Rat lung proteins 24 hours after oleic acid versus untreated lung

Oleic acid given to rats causes acute lung injury: an early phase of edema and neutrophil influx, followed by resolution and repair. This comparison sets whole lung tissue 24 hours after oleic acid against lung taken before treatment.

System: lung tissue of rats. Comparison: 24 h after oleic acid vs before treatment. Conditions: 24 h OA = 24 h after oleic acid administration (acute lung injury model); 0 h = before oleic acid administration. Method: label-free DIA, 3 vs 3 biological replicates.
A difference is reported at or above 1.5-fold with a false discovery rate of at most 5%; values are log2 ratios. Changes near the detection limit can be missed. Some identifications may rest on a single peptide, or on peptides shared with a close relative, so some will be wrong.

Of 10015 proteins compared, 289 were higher and 26 lower in “24 h OA” than in “0 h”.

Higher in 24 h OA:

| gene | name | log2 ratio | q |
| --- | --- | --- | --- |
| ENSRNOG00000069898 | Ig-like domain-containing protein | +4.0 | 0.03 |
| Retnla | Resistin-like alpha | +3.9 | 0.007 |
| ENSRNOG00000070091 | Ig-like domain-containing protein | +3.5 | 0.05 |
| Serpine1 | Plasminogen activator inhibitor 1 | +3.4 | 0.003 |
| Hmox1 | Heme oxygenase 1 | +3.2 | 4e-05 |
| Timp1 | Metalloproteinase inhibitor 1 | +3.2 | 0.003 |
| Serpina3n | Serine protease inhibitor A3N | +2.8 | 0.01 |
| ENSRNOG00000062976 | Ig-like domain-containing protein | +2.7 | 0.03 |
| AABR07034730.2 | Ig-like domain-containing protein | +2.7 | 0.02 |
| ENSRNOG00000070729 | Ig-like domain-containing protein | +2.6 | 0.03 |
| ENSRNOG00000066072 | Ig-like domain-containing protein | +2.6 | 0.02 |
| Mt2 | Metallothionein-2 | +2.5 | 0.04 |
| Sfn | Stratifin | +2.5 | 0.003 |
| Gch1 | GTP cyclohydrolase 1 | +2.4 | 0.003 |
| Lcn2 | Neutrophil gelatinase-associated lipocalin | +2.4 | 0.02 |
| ENSRNOG00000066971 | Ig-like domain-containing protein | +2.3 | 0.008 |
| ENSRNOG00000064589 | Ig-like domain-containing protein | +2.2 | 0.03 |
| Igh-1a | Ig gamma-2B chain C region | +2.2 | 0.04 |
| ENSRNOG00000071026 | Ig-like domain-containing protein | +2.1 | 0.03 |
| ENSRNOG00000067551 | Ig-like domain-containing protein | +2.1 | 0.04 |
| Epx | Eosinophil peroxidase | +2.0 | 0.04 |
| ENSRNOG00000065855 | Ig-like domain-containing protein | +2.0 | 0.04 |
| Arg1 | Arginase-1 | +1.9 | 0.007 |
| ENSRNOG00000066203 | Ig-like domain-containing protein | +1.9 | 0.03 |
| Cthrc1 | Collagen triple helix repeat-containing protein 1 | +1.9 | 0.008 |
| ENSRNOG00000067894 | Ig-like domain-containing protein | +1.9 | 0.01 |
| Gpnmb | Transmembrane glycoprotein NMB | +1.9 | 0.007 |
| ENSRNOG00000070192 | Ig-like domain-containing protein | +1.9 | 0.008 |
| F3 | Tissue factor | +1.8 | 0.003 |
| Apcs | Serum amyloid P-component | +1.8 | 0.008 |
| AABR07065823.2 | Ig-like domain-containing protein | +1.7 | 0.03 |
| ENSRNOG00000063659 | Ig-like domain-containing protein | +1.7 | 0.03 |
| Serpina1 | Alpha-1-antiproteinase | +1.7 | 0.007 |
| Defb4 | Beta-defensin 4 | +1.7 | 0.02 |
| Fth1-ps5 | Ferritin | +1.6 | 0.01 |
| ENSRNOG00000068865 | Ig-like domain-containing protein | +1.6 | 0.007 |
| Chaf1b | Chromatin assembly factor 1 subunit B | +1.5 | 0.02 |
| Hmgcs1 | Hydroxymethylglutaryl-CoA synthase, cytoplasmic | +1.5 | 0.008 |
| Ly6b | Lymphocyte antigen 6B | +1.5 | 0.01 |
| Kifc1 | Kinesin-like protein KIFC1 | +1.5 | 0.01 |
| Vnn3 | Vanin 3 | +1.5 | 0.008 |
| ENSRNOG00000066785 | Ig-like domain-containing protein | +1.4 | 0.03 |
| Ttr | Transthyretin | +1.4 | 0.02 |
| Ldlr | Low-density lipoprotein receptor | +1.4 | 0.008 |
| Rrm2 | Ribonucleoside-diphosphate reductase subunit M2 | +1.4 | 0.01 |
| Serpinf2 | Serpin family F member 2 | +1.4 | 0.008 |
| Ms4a6a | Membrane spanning 4-domains A6A | +1.4 | 0.02 |
| C6 | Complement component C6 | +1.4 | 0.04 |
| Enpp3 | Ectonucleotide pyrophosphatase/phosphodiesterase family member 3 | +1.4 | 0.02 |
| Muc1 | Mucin-1 | +1.4 | 0.007 |
| Trem1 | Triggering receptor expressed on myeloid cells 1 | +1.4 | 0.04 |
| Cyp51a1 | Lanosterol 14-alpha demethylase | +1.3 | 0.003 |
| Clec12a | C-type lectin domain family 12 member A | +1.3 | 0.03 |
| Prg4 | Proteoglycan 4 | +1.3 | 0.02 |
| C5 | Complement C5 | +1.3 | 0.003 |
| P20759 | Ig gamma-1 chain C region | +1.3 | 0.02 |
| Ripor2 | Rho family-interacting cell polarization regulator 2 | +1.3 | 0.03 |
| Fth1 | Ferritin heavy chain | +1.3 | 0.01 |
| A1i3 | Alpha-1-inhibitor 3 | +1.3 | 0.04 |
| Fxyd3 | FXYD domain-containing ion transport regulator 3 | +1.2 | 0.03 |
| Vma12 | Vacuolar ATPase assembly protein VMA12 | +1.2 | 0.04 |
| Fcgbp | Fc gamma binding protein | +1.2 | 0.01 |
| Matk | Megakaryocyte-associated tyrosine-protein kinase | +1.2 | 0.02 |
| Asf1b | ASF1 anti-silencing function 1 homolog B (S. cerevisiae) | +1.2 | 0.02 |
| Chaf1a | Chromatin assembly factor 1 subunit A | +1.2 | 0.02 |
| Gpld1 | Phosphatidylinositol-glycan-specific phospholipase D | +1.2 | 0.01 |
| A1m | Alpha-1-macroglobulin | +1.2 | 0.01 |
| Retnlg | Resistin-like gamma | +1.2 | 0.03 |
| Fam3b | FAM3 metabolism regulating signaling molecule B | +1.2 | 0.02 |
| Chi3l1 | Chitinase-3-like protein 1 | +1.2 | 0.01 |
| Sftpa1 | Pulmonary surfactant-associated protein A | +1.2 | 0.04 |
| Vtn | Aa1018 | +1.2 | 0.009 |
| Serpina10 | Protein Z-dependent protease inhibitor | +1.2 | 0.01 |
| Orm1 | Alpha-1-acid glycoprotein | +1.2 | 0.02 |
| Fcgr2 | Low affinity immunoglobulin gamma Fc region receptor II | +1.2 | 0.008 |
| Lbhd2 | LBH domain containing 2 | +1.1 | 0.03 |
| C1qc | Complement C1q subcomponent subunit C | +1.1 | 0.008 |
| Plet1 | Placenta-expressed transcript 1 protein | +1.1 | 0.04 |
| Gprc5a | G protein-coupled receptor, class C, group 5, member A | +1.1 | 0.02 |
| Mug1 | Murinoglobulin-1 | +1.1 | 0.03 |
| Galnt6 | Polypeptide N-acetylgalactosaminyltransferase | +1.1 | 0.03 |
| Mgam | Maltase-glucoamylase | +1.1 | 0.01 |
| Hmgcr | 3-hydroxy-3-methylglutaryl-coenzyme A reductase | +1.1 | 0.03 |
| Hk3 | Hexokinase-3 | +1.1 | 0.003 |
| Crp | C-reactive protein | +1.1 | 0.02 |
| Odf4 | Outer dense fiber protein 4 | +1.1 | 0.03 |
| Scimp | SLP adaptor and CSK interacting membrane protein | +1.1 | 0.04 |
| Pla2g7 | Platelet-activating factor acetylhydrolase | +1.1 | 0.007 |
| Nip7 | 60S ribosome subunit biogenesis protein NIP7 homolog | +1.1 | 0.02 |
| Map1 | T-kininogen 1 | +1.1 | 0.04 |
| Mgp | Matrix Gla protein | +1.1 | 0.03 |
| Elf4 | E74 like ETS transcription factor 4 | +1.1 | 0.05 |
| Proz | Protein Z, vitamin K-dependent plasma glycoprotein | +1.1 | 0.03 |
| Gna15 | Guanine nucleotide-binding protein subunit alpha-15 | +1.1 | 0.04 |
| Serpina3l | Serine protease inhibitor A3L | +1.1 | 0.05 |
| Racgap1 | Rac GTPase-activating protein 1 | +1.0 | 0.03 |
| Lgals3 | Galectin-3 | +1.0 | 0.007 |
| Cfhr1 | Complement factor H-related 1 | +1.0 | 0.02 |
| Sqle | Squalene monooxygenase | +1.0 | 0.005 |
| Bmp1 | Metalloendopeptidase | +1.0 | 0.03 |
| C3 | Complement C3 | +1.0 | 0.02 |
| Sh3d21 | SH3 domain containing 21 | +1.0 | 0.02 |
| Mpeg1 | Macrophage-expressed gene 1 protein | +1.0 | 0.01 |
| Tmem176a | Transmembrane protein 176A | +1.0 | 0.02 |
| Cd68 | Cd68 molecule | +1.0 | 0.004 |
| Max | Protein max | +1.0 | 0.03 |
| C4bpa | C4b-binding protein alpha chain | +1.0 | 0.04 |
| Npc2 | NPC intracellular cholesterol transporter 2 | +1.0 | 0.01 |
| Dlgap5 | DLG associated protein 5 | +1.0 | 0.03 |
| Ddhd1 | DDHD domain containing 1 | +1.0 | 0.007 |
| Pdcd11 | Programmed cell death 11 | +1.0 | 0.04 |
| ENSRNOG00000066380 | Ig-like domain-containing protein | +1.0 | 0.04 |
| Emilin2 | Elastin microfibril interfacer 2 | +1.0 | 0.04 |
| Slc7a7 | Y+L amino acid transporter 1 | +1.0 | 0.02 |
| Cd177 | CD177 molecule | +1.0 | 0.03 |
| Azgp1 | Zinc-alpha-2-glycoprotein | +1.0 | 0.02 |
| Fdft1 | Squalene synthase | +0.9 | 0.008 |
| Uhrf1 | E3 ubiquitin-protein ligase UHRF1 | +0.9 | 0.02 |
| Rrp1 | Ribosomal RNA processing 1 | +0.9 | 0.008 |
| Cd300le | Cd300 molecule-like family member E | +0.9 | 0.03 |
| Cfhr2 | Complement factor H-related 2 | +0.9 | 0.05 |
| Hgh1 | Protein HGH1 homolog | +0.9 | 0.01 |
| Wdr3 | WD repeat domain 3 | +0.9 | 0.04 |
| Idi1 | Isopentenyl-diphosphate Delta-isomerase 1 | +0.9 | 0.01 |
| Prc1 | Protein regulator of cytokinesis 1 | +0.9 | 0.04 |
| Spc24 | Kinetochore protein Spc24 | +0.9 | 0.03 |
| Dhrs9 | Dehydrogenase/reductase SDR family member 9 | +0.9 | 0.04 |
| C1qa | Complement C1q subcomponent subunit A | +0.9 | 0.05 |
| Inhca | Inhibitor of carbonic anhydrase | +0.9 | 0.03 |
| Ctsg | Cathepsin G | +0.9 | 0.04 |
| Mpo | Myeloperoxidase | +0.9 | 0.008 |
| C8a | Complement C8 alpha chain | +0.9 | 0.01 |
| Ripk3 | Receptor-interacting serine/threonine-protein kinase 3 | +0.9 | 0.01 |
| Itih4 | Inter-alpha-trypsin inhibitor heavy chain 4 | +0.9 | 0.04 |
| Il18 | Interleukin-18 | +0.9 | 0.01 |
| Ltv1 | Protein LTV1 homolog | +0.9 | 0.03 |
| Rps27 | Small ribosomal subunit protein eS27 | +0.9 | 0.03 |
| Dck | Deoxycytidine kinase | +0.9 | 0.02 |
| Ifi30 | Gamma-interferon-inducible lysosomal thiol reductase | +0.9 | 0.003 |
| Ugdh | UDP-glucose 6-dehydrogenase | +0.9 | 0.01 |
| Ncf4 | Neutrophil cytosolic factor 4 | +0.9 | 0.008 |
| St3gal4 | CMP-N-acetylneuraminate-beta-galactosamide-alpha-2,3-sialyltransferase 4 | +0.9 | 0.008 |
| Ifi47 | Interferon gamma inducible protein 47 | +0.9 | 0.007 |
| Pbk | PDZ binding kinase | +0.9 | 0.01 |
| Itih3 | Inter-alpha-trypsin inhibitor heavy chain H3 | +0.9 | 0.05 |
| Pros1 | Vitamin K-dependent protein S | +0.9 | 0.01 |
| Cplane1 | Ciliogenesis and planar polarity effector complex subunit 1 | +0.9 | 0.03 |
| Sema4a | Semaphorin 4A | +0.9 | 0.02 |
| Ctsd | Cathepsin D | +0.9 | 0.01 |
| Ctps1 | CTP synthase | +0.9 | 0.01 |
| Padi4 | Protein-arginine deiminase type-4 | +0.9 | 0.02 |
| Lamp3 | Lysosome-associated membrane glycoprotein 3 | +0.9 | 0.02 |
| Tc2n | Tandem C2 domains, nuclear | +0.8 | 0.04 |
| Prmt3 | Protein arginine N-methyltransferase 3 | +0.8 | 0.03 |
| Lgmn | Legumain | +0.8 | 0.005 |
| C8b | Complement component C8 beta chain | +0.8 | 0.02 |
| Clec10a | C-type lectin domain family 10 member A | +0.8 | 0.02 |
| Ddx21 | Nucleolar RNA helicase 2 | +0.8 | 0.02 |
| Atrn | Attractin | +0.8 | 0.007 |
| Fdps | Farnesyl pyrophosphate synthase | +0.8 | 0.01 |
| Pigr | Polymeric immunoglobulin receptor | +0.8 | 0.02 |
| Tifab | TRAF-interacting protein with FHA domain-containing protein B | +0.8 | 0.04 |
| Dcaf13 | DDB1 and CUL4 associated factor 13 | +0.8 | 0.04 |
| Cfp | Complement factor properdin | +0.8 | 0.02 |
| Plg | Plasminogen | +0.8 | 0.03 |
| F11 | Coagulation factor XI | +0.8 | 0.04 |
| Cyp4f3 | Cytochrome P450 4F3 | +0.8 | 0.03 |
| Jmjd6 | Bifunctional arginine demethylase and lysyl-hydroxylase JMJD6 | +0.8 | 0.02 |
| F10 | Coagulation factor X | +0.8 | 0.02 |
| Malt1 | MALT1 paracaspase | +0.8 | 0.02 |
| Nop2 | NOP2 nucleolar protein | +0.8 | 0.04 |
| Cfh | Complement factor H | +0.8 | 0.02 |
| Hpx | Hemopexin | +0.8 | 0.03 |
| Mug2 | Murinoglobulin-2 | +0.8 | 0.03 |
| Noc2l | Nucleolar complex protein 2 homolog | +0.8 | 0.02 |
| Zc3h10 | Zinc finger CCCH type containing 10 | +0.8 | 0.04 |
| Qsox1 | Sulfhydryl oxidase 1 | +0.8 | 0.04 |
| Il1rn | Interleukin-1 receptor antagonist protein | +0.8 | 0.02 |
| Cfhr4 | Complement factor H-related 4 | +0.8 | 0.03 |
| Mak16 | Protein MAK16 homolog | +0.8 | 0.01 |
| Siglec1 | Sialic acid binding Ig like lectin 1 | +0.8 | 0.01 |
| Lst1 | Leukocyte specific transcript 1 | +0.8 | 0.02 |
| Alb | Albumin | +0.8 | 0.02 |
| Hrg | Histidine-rich glycoprotein | +0.8 | 0.02 |
| Elane | Elastase, neutrophil expressed | +0.8 | 0.03 |
| C1qb | Complement C1q subcomponent subunit B | +0.8 | 0.03 |
| Cebpz | CCAAT/enhancer binding protein zeta | +0.8 | 0.01 |
| Selenop | Selenoprotein P | +0.8 | 0.02 |
| Cdk1 | Cyclin-dependent kinase 1 | +0.8 | 0.01 |
| Rab44 | RAB44, member RAS oncogene family | +0.8 | 0.03 |
| Nek6 | Serine/threonine-protein kinase Nek6 | +0.8 | 0.03 |
| Col16a1 | Collagen type XVI alpha 1 chain | +0.8 | 0.03 |
| Gc | Vitamin D-binding protein | +0.8 | 0.05 |
| Mvd | Diphosphomevalonate decarboxylase | +0.8 | 0.01 |
| Cfd | Complement factor D | +0.8 | 0.03 |
| Aacs | Acetoacetyl-CoA synthetase | +0.8 | 0.01 |
| Ttyh2 | Protein tweety homolog | +0.8 | 0.04 |
| Angptl3 | Angiopoietin-like 3 | +0.8 | 0.04 |
| Rsl24d1 | Probable ribosome biogenesis protein RLP24 | +0.8 | 0.02 |
| Dohh | Deoxyhypusine hydroxylase | +0.8 | 0.007 |
| Hyal1 | Hyaluronidase-1 | +0.7 | 0.05 |
| Pfkfb2 | 6-phosphofructo-2-kinase/fructose-2,6-bisphosphatase 2 | +0.7 | 0.004 |
| Sting1 | Stimulator of interferon genes protein | +0.7 | 0.005 |
| Gpx3 | Glutathione peroxidase 3 | +0.7 | 0.02 |
| Msmo1 | Methylsterol monooxygenase 1 | +0.7 | 0.05 |
| Nol10 | Nucleolar protein 10 | +0.7 | 0.04 |
| Sdf2l1 | Stromal cell-derived factor 2-like 1 | +0.7 | 0.008 |
| Afm | Afamin | +0.7 | 0.04 |
| Kpna2 | Importin subunit alpha | +0.7 | 0.01 |
| F13b | Coagulation factor XIII B chain | +0.7 | 0.03 |
| Sftpc | Surfactant protein C | +0.7 | 0.04 |
| Hells | Helicase, lymphoid specific | +0.7 | 0.04 |
| Cfi | Complement factor I | +0.7 | 0.03 |
| Tf | Serotransferrin | +0.7 | 0.04 |
| S100a9 | Protein S100-A9 | +0.7 | 0.04 |
| Rbm3 | RNA-binding protein 3 | +0.7 | 0.05 |
| AC112350.1 | Thymidine kinase | +0.7 | 0.03 |
| Psma8 | Proteasome subunit alpha type | +0.7 | 0.03 |
| Sftpd | Pulmonary surfactant-associated protein D | +0.7 | 0.02 |
| Enpp2 | Autotaxin | +0.7 | 0.05 |
| C9 | Complement component C9 | +0.7 | 0.02 |
| Apoh | Beta-2-glycoprotein 1 | +0.7 | 0.03 |
| B3gnt2 | Hexosyltransferase | +0.7 | 0.02 |
| Mybbp1a | Myb-binding protein 1A | +0.7 | 0.008 |
| Slc7a8 | Large neutral amino acids transporter small subunit 2 | +0.7 | 0.03 |
| Mphosph10 | U3 small nucleolar ribonucleoprotein protein MPP10 | +0.7 | 0.04 |
| Dhcr24 | Delta(24)-sterol reductase | +0.7 | 0.02 |
| Soat1 | Sterol O-acyltransferase 1 | +0.7 | 0.02 |
| LOC100911413 | Deleted in malignant brain tumors 1 protein | +0.7 | 0.02 |
| F12 | Coagulation factor XII | +0.7 | 0.03 |
| Mark1 | Serine/threonine-protein kinase MARK1 | +0.7 | 0.04 |
| Mthfd2 | methenyltetrahydrofolate cyclohydrolase | +0.7 | 0.008 |
| Tsr1 | Pre-rRNA-processing protein TSR1 homolog | +0.7 | 0.01 |
| Kng1 | Kininogen-1 | +0.7 | 0.04 |
| Rsl1d1 | Large ribosomal subunit protein uL1 | +0.7 | 0.03 |
| Camp | Cathelicidin antimicrobial peptide | +0.7 | 0.03 |
| Tiam1 | TIAM Rac1 associated GEF 1 | +0.7 | 0.04 |
| C4 | Complement C4 | +0.7 | 0.02 |
| Apob | Apolipoprotein B-100 | +0.7 | 0.04 |
| Ncf2 | Neutrophil cytosol factor 2 | +0.7 | 0.007 |
| Slc34a2 | Sodium-dependent phosphate transport protein 2B | +0.7 | 0.04 |
| Lyz1 | Lysozyme C-1 | +0.7 | 0.05 |
| Rnf181 | E3 ubiquitin-protein ligase RNF181 | +0.7 | 0.02 |
| Cp | Ceruloplasmin | +0.7 | 0.03 |
| Cd14 | Monocyte differentiation antigen CD14 | +0.7 | 0.03 |
| St3gal1 | CMP-N-acetylneuraminate-beta-galactosamide-alpha-2,3-sialyltransferase 1 | +0.7 | 0.01 |
| B1WC88 | UPF0729 protein C18orf32 homolog | +0.7 | 0.05 |
| Rpf2 | Ribosome production factor 2 homolog | +0.7 | 0.03 |
| Psap | Prosaposin | +0.7 | 0.008 |
| Pola2 | DNA polymerase alpha subunit B | +0.7 | 0.02 |
| Slc7a1 | High affinity cationic amino acid transporter 1 | +0.7 | 0.05 |
| Rrp7a | Ribosomal RNA processing 7 homolog A | +0.6 | 0.04 |
| Tspan7 | Tetraspanin | +0.6 | 0.03 |
| Serpinc1 | Antithrombin-III | +0.6 | 0.05 |
| Cd274 | CD274 molecule | +0.6 | 0.03 |
| Thg1l | Probable tRNA(His) guanylyltransferase | +0.6 | 0.05 |
| Emg1 | EMG1 N1-specific pseudouridine methyltransferase | +0.6 | 0.03 |
| Ebna1bp2 | EBNA1 binding protein 2 | +0.6 | 0.04 |
| Rpl4-ps1 | Ribosomal protein L4, pseudogene 1 | +0.6 | 0.02 |
| Ctsb | Cathepsin B | +0.6 | 0.008 |
| Cyp4x1 | Cytochrome P450 4X1 | +0.6 | 0.05 |
| Serpina3m | Serine protease inhibitor A3M | +0.6 | 0.02 |
| C1r | complement subcomponent C1r | +0.6 | 0.03 |
| Shq1 | Protein SHQ1 homolog | +0.6 | 0.02 |
| Serping1 | Plasma protease C1 inhibitor | +0.6 | 0.03 |
| Mcm6 | DNA replication licensing factor MCM6 | +0.6 | 0.02 |
| Pum3 | Pumilio homolog 3 | +0.6 | 0.04 |
| Itgb2 | Integrin beta | +0.6 | 0.02 |
| Smyd2 | N-lysine methyltransferase SMYD2 | +0.6 | 0.04 |
| Rcl1 | RNA terminal phosphate cyclase-like 1 | +0.6 | 0.03 |
| Nop14 | NOP14 nucleolar protein | +0.6 | 0.03 |
| Bysl | Bystin | +0.6 | 0.03 |
| Abhd2 | Abhydrolase domain containing 2, acylglycerol lipase | +0.6 | 0.04 |
| Polr1h | DNA-directed RNA polymerase I subunit RPA12 | +0.6 | 0.05 |
| Lig1 | DNA ligase 1 | +0.6 | 0.01 |
| Cd200 | OX-2 membrane glycoprotein | +0.6 | 0.02 |
| Mmp19 | Matrix metallopeptidase 19 | +0.6 | 0.05 |
| Tmem208 | Transmembrane protein 208 | +0.6 | 0.03 |
| Egfr | Receptor protein-tyrosine kinase | +0.6 | 0.02 |

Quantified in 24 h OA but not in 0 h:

| gene | protein name | replicates detected |
| --- | --- | --- |
| Spp1 | Osteopontin | 3/3 |
| ENSRNOG00000070134 | Ig-like domain-containing protein | 3/3 |
| Pla2g2d | Phospholipase A2 | 3/3 |
| Gp9 | Glycoprotein 9 | 3/3 |
| Igkv2-112l1 | Ig-like domain-containing protein | 3/3 |
| B3gnt7 | UDP-GlcNAc:betaGal beta-1,3-N-acetylglucosaminyltransferase 7 | 3/3 |
| Top2a | DNA topoisomerase 2-alpha | 3/3 |
| Shcbp1 | SHC binding and spindle associated 1 | 3/3 |
| Slc26a4 | Pendrin | 3/3 |
| Abt1 | Activator of basal transcription 1 | 3/3 |

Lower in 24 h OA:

| gene | protein | log2 ratio | q |
| --- | --- | --- | --- |
| Ust | Uronyl-2-sulfotransferase | -2.1 | 0.03 |
| Dnajc9 | DnaJ heat shock protein family (Hsp40) member C9 | -2.1 | 0.04 |
| ENSRNOG00000070657 | SAYSvFN domain-containing protein | -1.6 | 0.03 |
| Pomk | Protein O-mannose kinase | -1.5 | 0.03 |
| Zfp580 | Zinc finger protein 580 | -1.4 | 0.03 |
| Mnt | MAX network transcriptional repressor | -1.3 | 0.03 |
| Tgm2 | Protein-glutamine gamma-glutamyltransferase 2 | -1.1 | 0.03 |
| Papln | Papilin, proteoglycan-like sulfated glycoprotein | -1.1 | 0.03 |
| Znf740 | Zinc finger protein 740 | -1.1 | 0.02 |
| H4f3 | H1.3 linker histone, cluster member | -1.0 | 0.03 |
| Emcn | Endomucin | -1.0 | 0.005 |
| Slc16a9 | Monocarboxylate transporter 9 | -0.8 | 0.03 |
| Ino80b | INO80 complex subunit B | -0.8 | 0.04 |
| Mrpl12 | Mitochondrial ribosomal protein L12 | -0.8 | 0.02 |
| Vps37b | VPS37B subunit of ESCRT-I | -0.7 | 0.02 |
| Csad | Cysteine sulfinic acid decarboxylase | -0.7 | 0.04 |
| Nrip2 | Nuclear receptor interacting protein 2 | -0.7 | 0.01 |
| Eya4 | Eyes absent homolog | -0.7 | 0.04 |
| Dcbld1 | Discoidin, CUB and LCCL domain containing 1 | -0.6 | 0.05 |
| Map4 | Microtubule-associated protein 4 | -0.6 | 0.01 |
| Igfbp2 | Insulin-like growth factor-binding protein 2 | -0.6 | 0.05 |
| Ppp1r14a | Protein phosphatase 1 regulatory subunit 14A | -0.6 | 0.008 |
| SLC16A2 | Monocarboxylate transporter 8 | -0.6 | 0.02 |
| Dact3 | Dishevelled-binding antagonist of beta-catenin 3 | -0.6 | 0.04 |
| Nfic | Nuclear factor 1 | -0.6 | 0.008 |
| Rala | Ras-related protein Ral-A | -0.6 | 0.02 |

Resistin-like alpha, arginase-1 and Gpnmb are raised, and osteopontin is detected only after injury. These are markers associated with alternatively activated macrophages and tissue repair. Topoisomerase 2-alpha appears only after injury, suggesting cell proliferation. Plasma proteins, including albumin, transferrin and many immunoglobulin chains, remain elevated, so part of the signal reflects persisting vascular leak.